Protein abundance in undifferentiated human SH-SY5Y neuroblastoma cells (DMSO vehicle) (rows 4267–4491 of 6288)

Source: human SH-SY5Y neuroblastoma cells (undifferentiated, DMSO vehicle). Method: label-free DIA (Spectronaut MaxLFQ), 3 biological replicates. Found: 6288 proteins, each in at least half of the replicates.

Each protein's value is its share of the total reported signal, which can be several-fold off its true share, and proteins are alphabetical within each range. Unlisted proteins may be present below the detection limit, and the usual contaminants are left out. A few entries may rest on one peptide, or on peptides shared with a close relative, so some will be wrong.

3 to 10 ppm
AACS
ABCC3
ADAMTS19
AGPAT1
AGPAT3
AK4
ALMS1
ANKRD66
APIP
ARB2A
ARHGAP12
ARL5A
ARRB1
ATM
ATP13A3
ATP2B4
ATP6V1D
ATPAF2
AUH
BBX
BCL2
BICD1
BLVRB
BORCS5
BPGM
C18orf32
C1orf198
C8orf82
CAAP1
CACTIN
CAMLG
CASKIN2
CCDC137
CCNA2
CCND1
CCNY
CD151
CD47
CD99L2
CENPV
CHAF1A
CHORDC1
CLN5
CLYBL
COL5A1
COMMD2
CRADD
CRELD2
CSNK1E
CTIF
CTSZ
CUEDC2
DAG1
DAZAP1
DCAF16
DCLK2
DDHD2
DHCR24
DNAJC6
DPY19L4
DTNA
ECT2
EHHADH
ENDOD1
ENG
ESS2
ETFDH
EXOC6B
EXOSC1
FEZ2
FIBP
FOCAD
FRYL
FSTL1
FXN
FYTTD1
GALC
GALT
GATD1
GCDH
GIT2
GNG2
GOLGA1
GOLPH3
GYS1
HACE1
HAUS3
HDGFL3
HINT3
HIRA
HMCES
HOMER1
HPS6
HS2ST1
IBA57
IRS2
KCT2
KDM5A
KHDRBS3
KIF20A
KIF20B
KIF26B
KLHL42
KMT2D
LIMK1
LRRC8A
LRRC8C
LYRM7
MAD2L2
MAN1B1
MAP7D3
MCAM
MED24
MFSD1
MGMT
MICU2
MNAT1
MOB4
MPHOSPH6
MRM1
MRPS30
MT-CO3
MVK
MYCBP2
NAA16
NAGA
NCOA2
NCOA6
NFKBIB
NKAP
NMD3
NOP9
NOPCHAP1
NOTCH3
NRP1
NSUN4
NVL
ODR4
P3H3
P3H4
PALM
PDE5A
PGS1
PHKG2
PHOX2B
PHPT1
PLEKHA5
PMS1
PNPLA8
POGK
POLR2J/POLR2J2/POLR2J3
PPP2R2D
PPP3CB
PRDM10
PRPS2
PSD3
PTGR1
PTGR3
R3HDM1
RAP1GAP2
RAPGEF6
RBM7
REEP6
RNASEH1
RNF220
ROR2
RPS6KA5
RPTOR
RRP36
RTKN2
SCD
SH3BGRL2
SLC1A4
SLC39A14
SLMAP
SMG1
SMG6
SPATS2L
SPC25
SSBP2
SSC4D
STK10
STK38
SURF2
SV2A
SVIL
TBC1D4
TCF12
TGFB1I1
TIPIN
TLR5
TMEM115
TMEM123
TMEM223
TMEM259
TMEM263
TMEM65
TMF1
TNRC6A
TOPBP1
TPPP3
TRAM1
TRIM46
TRMT2A
TSPAN8
TTYH3
TUBB4A
TXN2
TXNRD2
UBN2
UCKL1
USP16
USP22
USP27X
VKORC1L1
VPS35L
VSNL1
WFS1
XPO6
YY1
ZCCHC8
ZEB2
ZHX1
ZNF516
ZSCAN18